## Astrocyte-targeted versus neuron-targeted TurboID proximity labelling in adult mouse cortex

The biotin ligase TurboID was expressed either in Aldh1l1-positive astrocytes or in Camk2a-positive neurons of adult mice. Biotinylated proteins were pulled down from cortex with streptavidin. Comparing the two captures shows which cytosolic proteins are labelled preferentially in each cell type.

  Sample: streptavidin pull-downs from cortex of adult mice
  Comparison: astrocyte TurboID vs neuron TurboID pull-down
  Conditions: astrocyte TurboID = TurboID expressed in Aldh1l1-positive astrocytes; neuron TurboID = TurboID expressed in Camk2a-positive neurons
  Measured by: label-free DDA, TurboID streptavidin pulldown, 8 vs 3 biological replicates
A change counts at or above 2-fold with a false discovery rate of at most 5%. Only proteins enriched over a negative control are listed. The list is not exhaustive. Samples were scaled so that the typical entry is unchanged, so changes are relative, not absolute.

Of 1731 proteins compared, 19 were higher and 23 lower in “astrocyte TurboID” than in “neuron TurboID”.

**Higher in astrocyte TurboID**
  Slc4a4 – Electrogenic sodium bicarbonate cotransporter 1	810-fold
  Myo6 – Unconventional myosin-VI	48-fold
  Slc3a2 – Amino acid transporter heavy chain SLC3A2	29-fold
  Slc6a11 – Sodium- and chloride-dependent GABA transporter 3	24-fold
  Slc1a2 – Excitatory amino acid transporter 2	24-fold
  Glul – Glutamine synthetase	22-fold
  Slc1a3 – Excitatory amino acid transporter 1	20-fold
  Csrp1 – Cysteine and glycine-rich protein 1	17-fold
  Asrgl1 – Isoaspartyl peptidase/L-asparaginase	9.4-fold
  Atp1a2 – Sodium/potassium-transporting ATPase subunit alpha-2	7.8-fold
  Pygb – Glycogen phosphorylase, brain form	5.3-fold
  Gfap – Glial fibrillary acidic protein	3.8-fold
  Tom1 – Target of Myb1 membrane trafficking protein	3.4-fold
  Tjp1 – Tight junction protein 1	2.9-fold

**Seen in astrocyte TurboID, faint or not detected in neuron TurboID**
  Gja1 – Gap junction alpha-1 protein	8/8 replicates
  Slc38a3 – Sodium-coupled neutral amino acid transporter 3	8/8 replicates
  Slc12a2 – Solute carrier family 12 member 2	7/8 replicates
  Acot2 – Acyl-coenzyme A thioesterase 2, mitochondrial	8/8 replicates
  Hepacam – Hepatic and glial cell adhesion molecule	8/8 replicates

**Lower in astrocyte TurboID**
  Calb2 – Calretinin	190-fold
  Gprin1 – G protein-regulated inducer of neurite outgrowth 1	32-fold
  Dpysl5 – Dihydropyrimidinase-related protein 5	19-fold
  Dpysl4 – Dihydropyrimidinase-related protein 4	17-fold
  Map6 – Microtubule-associated protein 6	15-fold
  Agfg1 – Arf-GAP domain and FG repeat-containing protein 1	15-fold
  Dpysl3 – Dihydropyrimidinase-related protein 3	14-fold
  Ncam1 – Neural cell adhesion molecule 1	13-fold
  Map2 – Microtubule-associated protein 2	12-fold
  Mapt – Microtubule-associated protein tau	11-fold
  Mlf2 – Myeloid leukemia factor 2	11-fold
  Sncb – Beta-synuclein	9.3-fold
  Snca – Alpha-synuclein	7.9-fold
  Wasl – Actin nucleation-promoting factor WASL	7.3-fold
  Cep170 – Centrosomal protein of 170 kDa	4.5-fold
  Map1a – Microtubule-associated protein 1A	4.2-fold
  Cttn – Src substrate cortactin	4.2-fold
  Eps15l1 – Epidermal growth factor receptor substrate 15-like 1	4-fold
  Dctn4 – Dynactin subunit 4	3.5-fold
  Akap5 – A-kinase anchor protein 5	3.2-fold
  Ryr2 – Ryanodine receptor 2	3-fold
  Dmtn – Dematin	2.6-fold
  Ubap2l – Ubiquitin-associated protein 2-like	2.6-fold

The astrocyte side carries Slc4a4, the glutamate transporters Slc1a2 and Slc1a3, glutamine synthetase, Gfap, Atp1a2 and the GABA transporter Slc6a11, while connexin-43 and Hepacam were detected only there. The neuron side carries calretinin, Gprin1, the Dpysl family, Map2, Map6, tau and the synucleins. These are amounts of captured, labelled protein, not whole-cell abundance.